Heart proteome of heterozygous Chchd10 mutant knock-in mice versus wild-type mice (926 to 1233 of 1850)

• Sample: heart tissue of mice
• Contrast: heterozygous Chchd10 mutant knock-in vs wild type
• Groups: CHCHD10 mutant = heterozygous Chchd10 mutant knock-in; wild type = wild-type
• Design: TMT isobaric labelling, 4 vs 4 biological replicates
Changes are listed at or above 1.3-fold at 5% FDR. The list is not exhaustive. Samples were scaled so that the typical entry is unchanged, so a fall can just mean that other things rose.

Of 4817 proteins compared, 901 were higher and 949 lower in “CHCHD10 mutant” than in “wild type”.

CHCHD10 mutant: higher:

| symbol | factor | replicates agreeing |
| --- | --- | --- |
| Rplp0 | 1.5× | 4/4 |
| Ppp1r11 | 1.5× | 4/4 |
| Fam185a | 1.5× | 4/4 |
| Nrap | 1.5× | 4/4 |
| Map1a | 1.5× | 4/4 |
| Ggps1 | 1.5× | 4/4 |
| Psmd14 | 1.5× | 4/4 |
| Psph | 1.5× | 4/4 |
| Rpl5 | 1.5× | 4/4 |
| Adamtsl5 | 1.5× | 4/4 |
| Rplp1 | 1.5× | 4/4 |
| Eif3j1/Eif3j2 | 1.5× | 4/4 |
| Cttn | 1.5× | 4/4 |
| Anxa3 | 1.5× | 4/4 |
| Impdh2 | 1.5× | 4/4 |
| Stub1 | 1.5× | 4/4 |
| Nudt19 | 1.5× | 4/4 |
| Septin11 | 1.5× | 4/4 |
| Ppp1r14b | 1.5× | 4/4 |
| Cyp27a1 | 1.5× | 4/4 |
| Srp14 | 1.5× | 4/4 |
| Commd8 | 1.5× | 4/4 |
| Lrrfip1 | 1.5× | 4/4 |
| Tmed9 | 1.5× | 4/4 |
| Scpep1 | 1.5× | 4/4 |
| Hnrnpf | 1.5× | 4/4 |
| Erp29 | 1.5× | 4/4 |
| Synm | 1.5× | 4/4 |
| Zc3h15 | 1.5× | 4/4 |
| Coro6 | 1.5× | 4/4 |
| Kpna3 | 1.5× | 4/4 |
| Ppcdc | 1.5× | 4/4 |
| Mfap1b/Mfap1a | 1.5× | 4/4 |
| Eif2s2 | 1.5× | 4/4 |
| Ifit3 | 1.5× | 4/4 |
| Ppp1r12a | 1.5× | 4/4 |
| Klc1 | 1.5× | 4/4 |
| Cotl1 | 1.5× | 4/4 |
| Ppt1 | 1.5× | 4/4 |
| Commd10 | 1.5× | 4/4 |
| Anp32b | 1.5× | 4/4 |
| Cpe | 1.5× | 4/4 |
| Lamb2 | 1.5× | 4/4 |
| Sh3bgrl3 | 1.5× | 4/4 |
| Ppib | 1.5× | 4/4 |
| Mtr | 1.5× | 4/4 |
| Psmd10 | 1.5× | 4/4 |
| Cct5 | 1.5× | 4/4 |
| Phyhd1 | 1.5× | 4/4 |
| Acot8 | 1.5× | 4/4 |
| Snd1 | 1.5× | 4/4 |
| Man2c1 | 1.5× | 4/4 |
| Wasf2 | 1.5× | 4/4 |
| Slc2a1 | 1.5× | 4/4 |
| Csrp2 | 1.5× | 4/4 |
| Kctd12 | 1.5× | 4/4 |
| Vars1 | 1.5× | 4/4 |
| Anpep | 1.5× | 4/4 |
| Rps21 | 1.5× | 4/4 |
| Rpl23a | 1.5× | 4/4 |
| Nmt2 | 1.5× | 4/4 |
| Nipsnap3b | 1.5× | 4/4 |
| Rps26 | 1.5× | 4/4 |
| Ghitm | 1.5× | 4/4 |
| Strn | 1.5× | 4/4 |
| Atp6v0d1 | 1.5× | 4/4 |
| Lama5 | 1.5× | 4/4 |
| Tmem43 | 1.5× | 4/4 |
| Cap2 | 1.5× | 4/4 |
| Grn | 1.5× | 4/4 |
| Hyou1 | 1.5× | 4/4 |
| Tbce | 1.5× | 4/4 |
| Srp9 | 1.5× | 4/4 |
| Chmp4b | 1.5× | 4/4 |
| Anxa7 | 1.5× | 4/4 |
| Q91V76 | 1.5× | 4/4 |
| Afg2a | 1.5× | 4/4 |
| Eprs1 | 1.5× | 4/4 |
| Arpc2 | 1.5× | 4/4 |
| Retn | 1.5× | 4/4 |
| Rhoc | 1.5× | 4/4 |
| Parm1 | 1.5× | 4/4 |
| Bcl2l1 | 1.5× | 4/4 |
| Mat2a | 1.5× | 4/4 |
| Mapre1 | 1.5× | 4/4 |
| Ppia | 1.5× | 4/4 |
| Pdia4 | 1.5× | 4/4 |
| Eif1ad | 1.5× | 4/4 |
| Pcbp1 | 1.5× | 4/4 |
| Dnaja1 | 1.5× | 4/4 |
| Col6a3 | 1.4× | 4/4 |
| Eif3k | 1.4× | 4/4 |
| Lsm5 | 1.4× | 4/4 |
| Hsp90ab1 | 1.4× | 4/4 |
| Nhp2 | 1.4× | 4/4 |
| Gmds | 1.4× | 4/4 |
| Bloc1s5 | 1.4× | 4/4 |
| Nmt1 | 1.4× | 4/4 |
| Jpt1 | 1.4× | 4/4 |
| Vwa1 | 1.4× | 4/4 |
| Snx3 | 1.4× | 4/4 |
| Syncrip | 1.4× | 4/4 |
| Dnaja2 | 1.4× | 4/4 |
| Rpl35 | 1.4× | 4/4 |
| Chchd4 | 1.4× | 4/4 |
| Ptbp1 | 1.4× | 4/4 |
| Dnpep | 1.4× | 4/4 |
| Tnpo1 | 1.4× | 4/4 |
| Rps6 | 1.4× | 4/4 |
| Fau | 1.4× | 4/4 |
| Lgals3bp | 1.4× | 4/4 |
| Rpl13 | 1.4× | 4/4 |
| Npc2 | 1.4× | 4/4 |
| Rpl39 | 1.4× | 4/4 |
| Ncam1 | 1.4× | 4/4 |
| Dtnbp1 | 1.4× | 4/4 |
| Ywhaz | 1.4× | 4/4 |
| Mlst8 | 1.4× | 4/4 |
| Rps15 | 1.4× | 4/4 |
| Pabpn1 | 1.4× | 4/4 |
| Nploc4 | 1.4× | 4/4 |
| Smap | 1.4× | 4/4 |
| Cct8 | 1.4× | 4/4 |
| Drg2 | 1.4× | 4/4 |
| Ctsa | 1.4× | 4/4 |
| Aoc3 | 1.4× | 4/4 |
| Ywhaq | 1.4× | 4/4 |
| Grpel1 | 1.4× | 4/4 |
| Acot11 | 1.4× | 4/4 |
| Naga | 1.4× | 4/4 |
| Eif3h | 1.4× | 4/4 |
| Rbmxl1 | 1.4× | 4/4 |
| Sord | 1.4× | 4/4 |
| Mtpn | 1.4× | 4/4 |
| Iqgap1 | 1.4× | 4/4 |
| Vasp | 1.4× | 4/4 |
| Etf1 | 1.4× | 4/4 |
| Pld3 | 1.4× | 4/4 |
| RTRAF | 1.4× | 4/4 |
| Ahsa1 | 1.4× | 4/4 |
| Smyd2 | 1.4× | 4/4 |
| Tbl1x | 1.4× | 4/4 |
| Actr2 | 1.4× | 4/4 |
| Hdac2 | 1.4× | 4/4 |
| Uggt1 | 1.4× | 4/4 |
| Purb | 1.4× | 4/4 |
| Ranbp1 | 1.4× | 4/4 |
| Coro1c | 1.4× | 4/4 |
| Tagln2 | 1.4× | 4/4 |
| Eif5a | 1.4× | 4/4 |
| Cct2 | 1.4× | 4/4 |
| Psmb4 | 1.4× | 4/4 |
| Rnaset2b/Rnaset2a | 1.4× | 4/4 |
| Eif2s3x | 1.4× | 4/4 |

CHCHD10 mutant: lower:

| gene name | factor | replicates agreeing |
| --- | --- | --- |
| Chgb | 1.6× | 4/4 |
| Qtrt2 | 1.6× | 4/4 |
| Mcur1 | 1.6× | 4/4 |
| Anxa6 | 1.6× | 4/4 |
| Tppp | 1.6× | 4/4 |
| Fech | 1.6× | 4/4 |
| Guf1 | 1.6× | 4/4 |
| Itga2b | 1.6× | 4/4 |
| Golga4 | 1.6× | 4/4 |
| Cox10 | 1.6× | 4/4 |
| Pdk2 | 1.6× | 4/4 |
| Mrpl47 | 1.6× | 4/4 |
| Tns3 | 1.6× | 4/4 |
| Acad11 | 1.6× | 4/4 |
| Mapkapk3 | 1.6× | 4/4 |
| Asap1 | 1.6× | 4/4 |
| Sec16a | 1.6× | 4/4 |
| Tnni3 | 1.6× | 4/4 |
| Nebl | 1.6× | 4/4 |
| Tmem223 | 1.6× | 4/4 |
| Pdf | 1.6× | 4/4 |
| Umps | 1.6× | 4/4 |
| Smyd1 | 1.6× | 4/4 |
| Idh3g | 1.6× | 4/4 |
| Mix23 | 1.6× | 4/4 |
| Mtus2 | 1.6× | 4/4 |
| Fyco1 | 1.6× | 4/4 |
| Csdc2 | 1.6× | 4/4 |
| Fsd1 | 1.6× | 4/4 |
| Pacs2 | 1.6× | 4/4 |
| Pip4p2 | 1.6× | 4/4 |
| Pde3a | 1.6× | 4/4 |
| Hnmt | 1.6× | 4/4 |
| Apoa2 | 1.6× | 4/4 |
| Wdr41 | 1.6× | 4/4 |
| Parp12 | 1.6× | 4/4 |
| Mrm2 | 1.6× | 4/4 |
| Ociad1 | 1.6× | 4/4 |
| Mia2 | 1.6× | 4/4 |
| Cand2 | 1.6× | 4/4 |
| Suclg1 | 1.6× | 4/4 |
| Rpa2 | 1.6× | 4/4 |
| Pdha1 | 1.6× | 4/4 |
| Tcp11l2 | 1.6× | 4/4 |
| Mrps26 | 1.6× | 4/4 |
| Lig3 | 1.6× | 4/4 |
| Cox14 | 1.6× | 4/4 |
| Xrn2 | 1.6× | 4/4 |
| Trex1 | 1.6× | 4/4 |
| Mlycd | 1.6× | 4/4 |
| Dock9 | 1.5× | 4/4 |
| Myo18b | 1.5× | 4/4 |
| Myo18a | 1.5× | 4/4 |
| Mmab | 1.5× | 4/4 |
| Mrps11 | 1.5× | 4/4 |
| Rpusd3 | 1.5× | 4/4 |
| Dld | 1.5× | 4/4 |
| Tfcp2 | 1.5× | 4/4 |
| Tst | 1.5× | 4/4 |
| Nampt | 1.5× | 4/4 |
| Tnni3k | 1.5× | 4/4 |
| Rph3a | 1.5× | 4/4 |
| Ttc19 | 1.5× | 4/4 |
| Ppp1r3d | 1.5× | 4/4 |
| Myom1 | 1.5× | 4/4 |
| Dnajc28 | 1.5× | 4/4 |
| Rab27b | 1.5× | 4/4 |
| Cbr4 | 1.5× | 4/4 |
| Srp19 | 1.5× | 4/4 |
| Adck1 | 1.5× | 4/4 |
| Tnfaip8 | 1.5× | 4/4 |
| Csrp3 | 1.5× | 4/4 |
| Alpk3 | 1.5× | 4/4 |
| Kdm3b | 1.5× | 4/4 |
| Cplx2 | 1.5× | 4/4 |
| Nhlrc1 | 1.5× | 4/4 |
| Sco1 | 1.5× | 4/4 |
| Slc12a7 | 1.5× | 4/4 |
| Acot13 | 1.5× | 4/4 |
| Mrps7 | 1.5× | 4/4 |
| Slc4a3 | 1.5× | 4/4 |
| Glrx2 | 1.5× | 4/4 |
| Eno3 | 1.5× | 4/4 |
| Srrm2 | 1.5× | 4/4 |
| Mogs | 1.5× | 4/4 |
| Ncan | 1.5× | 4/4 |
| Ank2 | 1.5× | 4/4 |
| Asrgl1 | 1.5× | 4/4 |
| Daam1 | 1.5× | 4/4 |
| Cpeb3/Cpeb4 | 1.5× | 4/4 |
| Mtus1 | 1.5× | 4/4 |
| Cxadr | 1.5× | 4/4 |
| Rmdn1 | 1.5× | 4/4 |
| Ublcp1 | 1.5× | 4/4 |
| Ehd2 | 1.5× | 4/4 |
| Slc25a22 | 1.5× | 4/4 |
| Cutc | 1.5× | 4/4 |
| Fbxo2 | 1.5× | 4/4 |
| Suox | 1.5× | 4/4 |
| Fbll1 | 1.5× | 4/4 |
| Timm22 | 1.5× | 4/4 |
| Ube2g1 | 1.5× | 4/4 |
| Alox12 | 1.5× | 4/4 |
| Tm9sf2 | 1.5× | 4/4 |
| Smtn | 1.5× | 4/4 |
| Ubr5 | 1.5× | 4/4 |
| Dnajc24 | 1.5× | 4/4 |
| Synrg | 1.5× | 4/4 |
| Fabp4 | 1.5× | 4/4 |
| Sepsecs | 1.5× | 4/4 |
| Mtif2 | 1.5× | 4/4 |
| Smc1a | 1.5× | 4/4 |
| Mybpc3 | 1.5× | 4/4 |
| Kcnj11 | 1.5× | 4/4 |
| Stat5b | 1.5× | 4/4 |
| Sgtb | 1.5× | 4/4 |
| Slc4a1 | 1.5× | 4/4 |
| Fv1 | 1.5× | 4/4 |
| Oplah | 1.5× | 4/4 |
| Huwe1 | 1.5× | 4/4 |
| Bcat2 | 1.5× | 4/4 |
| Tpm1 | 1.5× | 4/4 |
| Tmem230 | 1.5× | 4/4 |
| Aifm2 | 1.5× | 4/4 |
| Llgl1 | 1.5× | 4/4 |
| Fhip2b/Fhip2a | 1.5× | 4/4 |
| Mrpl20 | 1.5× | 4/4 |
| Mrps33 | 1.5× | 4/4 |
| Dlg4 | 1.5× | 4/4 |
| Tamm41 | 1.5× | 4/4 |
| Dcaf6 | 1.5× | 4/4 |
| Smim12 | 1.5× | 4/4 |
| Timm44 | 1.5× | 4/4 |
| Khk | 1.5× | 4/4 |
| Ubr3 | 1.5× | 4/4 |
| Surf1 | 1.5× | 4/4 |
| Ralgapa2 | 1.5× | 4/4 |
| Slc25a10 | 1.5× | 4/4 |
| Ptcd1 | 1.5× | 4/4 |
| Mapkapk2 | 1.5× | 4/4 |
| Cuta | 1.5× | 4/4 |
| Apob | 1.5× | 4/4 |
| Supv3l1 | 1.5× | 4/4 |
| Cplx1 | 1.5× | 4/4 |
| Pdhb | 1.5× | 4/4 |
| Dap3 | 1.5× | 4/4 |
| Agfg2 | 1.5× | 4/4 |
| Dcaf11 | 1.5× | 4/4 |
| Actc1 | 1.5× | 4/4 |
| Timm17b | 1.5× | 4/4 |
| Rab1b | 1.5× | 4/4 |
| Srpk3 | 1.5× | 4/4 |
| Lmod3 | 1.5× | 4/4 |
| Rap1gap2 | 1.5× | 4/4 |